Title: Gallus gallus GFPT2 (Glutamine--fructose-6-phosphate transaminase (isomerizing))

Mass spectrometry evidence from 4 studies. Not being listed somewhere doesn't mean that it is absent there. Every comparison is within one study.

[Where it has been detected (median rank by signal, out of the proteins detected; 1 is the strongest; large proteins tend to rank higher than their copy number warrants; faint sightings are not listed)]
- midbrain — no. 1200 of 5800 (1 study)
- DT40 cells — no. 1300 of 6100 (1 study)
- embryonic fibroblasts — no. 1400 of 2300 (1 study)
- chondrogenic micromass culture — no. 4000 of 5900 (1 study)

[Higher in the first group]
- chondrogenic micromass cultures from chicken embryonic limb bud chondroprogenitor cells; day 15 vs day 1 of chondrogenic culture: 2x (n=3)